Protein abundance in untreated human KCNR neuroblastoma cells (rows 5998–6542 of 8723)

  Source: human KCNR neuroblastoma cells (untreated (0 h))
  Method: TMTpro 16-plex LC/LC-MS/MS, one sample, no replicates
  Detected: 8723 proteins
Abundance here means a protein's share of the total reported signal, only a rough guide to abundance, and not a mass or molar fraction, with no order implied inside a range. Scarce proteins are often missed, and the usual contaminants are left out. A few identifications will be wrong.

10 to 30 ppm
A0A0J9YYD9 (Tudor domain-containing protein); ADAMTS9; ADCK5; ADGRG1; ADGRL3; ADI1; AFTPH; AGPAT2; AKT1S1; ALAS1; ALG10B; ANAPC10; APPBP2; ASMTL; ATAD5; ATG5; B3KQ86 (cDNA FLJ33098 fis, clone TRACH2000780, highly similar to Parathyroid hormone-responsiveB1 gene protein); B3KUH3 (cDNA FLJ39896 fis, clone SPLEN2016972); B4DNX8 (cDNA FLJ60744, moderately similar to B-cell lymphoma 9 protein); B4GALNT4; BACE1; BAZ2B; BLTP1; BMP2K; BMPR1A; BRWD1; BUB1.
BUD13; C15orf39; CACTIN; CARD19; CASTOR2; CBR4; CCDC71; CD276; CLIP4; CNKSR2; CNTNAP1; CRTC3; CSRP1; CTAGE3P; CYRIA; DCLRE1A; DGKA; DIRAS1; DLK1; DLX1; DLX5; DNAH12; DNAH6; DNAJC1; ECHDC3; EDRF1; ERAP1.
ESPL1; FAHD1; FAM110A; FAM110B; FAM120B; FAM171A2; FAM20B; FARP2; FBXL19; FIS1; FOXO3; GOLGA7; GOPC; GPAM; GSDME; H0YIV9 (Glutamyl-tRNA(Gln) amidotransferase subunit C, mitochondrial); hCG_40815; HIF1AN; HJURP; HLA-A; HPCAL4; HSPG2; ICE2; IGFBPL1; INPP5D; INSR; INTS6L.
JAKMIP3; JUND; KBTBD2; KDM2A; KDM4E; KIAA0586; KIF21B; KMT2E; KMT5C; KRI1_10676674_96aa; LIMK2; LRRC20; LRRC7; MAP3K4; MAPK7; METTL6; MEX3C; MFGE8; MIF4GD; MKLN1; MLXIP; MSRA; MTFMT; MTMR12; MYH3; N4BP1; NARF.
NAT14; NCDN; NCOA3; NFIL3; NFIX; NLGN2; PARL; PDE2A; PDRG1; PDXP; PDZD8; PHACTR3; PI4KA; POLG2; POLR2L; PPL; PPP1R11; PPP2R3C; PSMC3IP; RASA4B; RASSF10; RGS19; RGS7; RILPL1; RMI1; RNF216; RNF25.
RPS6KA4; RPS6KA4_64126746_752aa; SETD9; SF3B5; SIPA1L1; SLC8A1; SLC8A2; SPPL2B; STAMBP; SYNGAP1; TAF5L; TAX1BP1; TBCCD1; TECPR2; TMEM205; TNFRSF10B; TRAF3IP1; TRIM67; TRIOBP; TRNAU1AP; TTC19; TTC33; TUBGCP6; uc001vdk.2 (Homo sapiens CTAGE family, member 10, pseudogene (CTAGE10P), non-coding RNA.); USF1; USF2; VPS13D.
WDFY1; WDR35; WDR37; YDJC; ZFP36L2; ZFP64; ZNF12; ZNF136; ZNF143; ZNF507; ZNF594; ZNF668; ZNF740; ZNF777; ZNF888; ZSCAN29.

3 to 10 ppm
A0A0G2R4E5 (MLL4/GPS2 fusion protein); ABCD2; ACADS; ACBD5; ACSL6; ADAM15; ADISSP; ADNP2; ADO; AFAP1; AGPAT4; ALAD; AMER1; ANKRD54.
APPL2; ARHGAP29; ARHGEF10; ARMCX5; ARMH3; ASB3; ASCC2; ASRGL1_62105449_84aa; ASXL2; ATG13; ATP10A; ATP5MC3; B3GAT3; B4DIS5 (cDNA FLJ50076, highly similar to Liprin-alpha-4).
B4E3G2 (DNA topoisomerase); B8XCX8 (EPC1/ASXL2b fusion protein); BAD; BAIAP2L1; BAP1; BCL10; BCL2L13; BIRC2; BLOC1S6; BTBD10; BTN2A1; C7orf25; CADM1; CALB1.
CALCA; CAMLG; CBFA2T2; CC2D1B; CCDC117; CCDC97; CCNA2; CCNH; CCPG1; CDC7; CDR2; CECR2; CELF3; CENATAC.
CEP120; CEP170B; CEP295; CEP76; CFAP20; CHAT; CKAP2L; CLEC16A; CLIP3; CLSTN3; CNNM2; CNTROB; COA4; COL14A1.
COLEC11; COMMD4; COP1; COQ3; CPVL; CRBN; CRLF3; CRY1; CRYAB; CUEDC1; CXCR4; CYTH2; DAAM1; DBF4.
DBH; DCAF10; DDI2; DENND2B; DENND3; DHRS13; DHX35; DNAH5; DOCK1; DOCK10; DPH6; DRAP1; DTL; DTNBP1.
DVL1; E5RI56 (Skp1_POZ domain-containing protein); ECT2; EEF2K; EFNB1; EFS; EGFLAM; EHHADH; EIF4EBP1; ELAC1; EPC1; ERMP1; ESRRG; EYA3.
FAAP100; FAM117B; FAM118B; FAM204A; FANCA; FBXL18; FBXO42; FEV; FGD3; FHIP2A; FIGN; FMN2; FOXJ3; FPGS.
FRMD5; FRMPD1; GAB1; GABRA5; GALNT7; GATM; GBA2; GDE1; GFUS; GLCE; GPCPD1; GRID1; GTF2H1; GTPBP8.
GUSB; HACL1; HAUS4; HAUS8; HEATR6; HECW2; HERPUD1; HID1; IFT56; IGFN1; ILRUN; ING1; INO80C; INPP5K.
INTS14; IPMK; ISLR2; ITPRIP; JAKMIP2; KANK4; KATNA1; KCNAB2; KCTD21; KDM6B; KIF20A; KIF7; KIZ; LGALS8.
LIMK1; LPCAT2; LPCAT3; LRRC1; LRRTM2; MACROD2; MAN2A2; MANEAL; MAP3K13; MAP3K21; MAP4K3; MAP9; MBOAT2; MBTD1.
MEA1; MEAK7; MED6; MEF2D; MEMO1; MMP16; MNAT1; MOB2; MON1B; MSL3; MT-CO2; MTERF2; MTMR14; MTMR4.
MTMR7; MTMR8; MYO18B; NAP1L5; NBEAL1; NCAN; NCOA1; NCOA4; NDRG4; NEB; NECTIN3; NEK4; NHS; NIN.
NLGN3; NOL12; NPC1; NR2C1; NSL1; NSMCE1; OSBPL11; OSBPL5; OXSM; PARVA; PCLAF; PCNX1; PCOLCE; PDE10A.
PEX16; PEX3; PHLPP1; PIK3CA; PIP4P2; PLEKHM2; PLIN2; PMF1; PNMA8B; POLE2; POMK; POMP; POP4; PPP2R3B.
PPP2R5A; PPP6R2; PRAME; PRMT9; PSEN1; PSEN2; PTCH1; Q5ISC7 (Predicted NUP98/PRRX2 fusion protein); RAB27B; RAD51; RAD51B; RAD51D; RADIL; RASGRF1.
RASSF3; RBL2; RBM23; RBM24; RBPMS; RC3H2; RCN3; RECQL5; RMC1; RMDN2; RMND5A; RPIA; RPL36; RSL24D1.
RTTN; RUSC1; SAMD4B; SCAMP4; SCAP; SCRN3; SDC2; SDF2; SERPINB8; SERPINB9; SGSM1; SGSM3; SHPK; SINHCAF.
SLC25A44; SLC30A1; SLC38A10; SLC66A2; SLIT3; SLITRK5; SMG5; SNAPC1; SNUPN; SNX25; SPAG5; SPCS1; SPTBN5; SRGAP2.
SSR1; SSX2IP; STAM2; STON1; STXBP5; SYNE1; TADA2A; TAF1C; TAF2; TBC1D20; TBXAS1; TENT2; TFB1M; TGFBI.
THAP1; TMED9; TMEM11; TMEM192; TMEM209; TMEM9; TMPPE; TNKS; TNKS2; TNS3; TOR1A; TPBG; TRABD; TRAF6.
TRAK1; TRAPPC6A; TRIM37; TSPYL1; TTC21B; TUFT1; TXNL4B; TYK2; TYW3; UBE2D3; UBE3B; UBN2; uc003wfo.3 (Homo sapiens zinc finger protein 282 (ZNF282), mRNA.); UPRT.
UQCC1; USP1; USP28; USP37; VARS2; VPS37D; WDR83; WHR1; XIAP; ZBTB12; ZBTB39; ZBTB48; ZC3H7B; ZCCHC7.
ZDBF2; ZFP1; ZFP90; ZFYVE26; ZFYVE9; ZHX2; ZKSCAN3; ZNF185; ZNF195; ZNF251; ZNF362; ZNF771; ZNF853; ZNFX1.
ZSCAN30; ZSWIM9; ZWINT.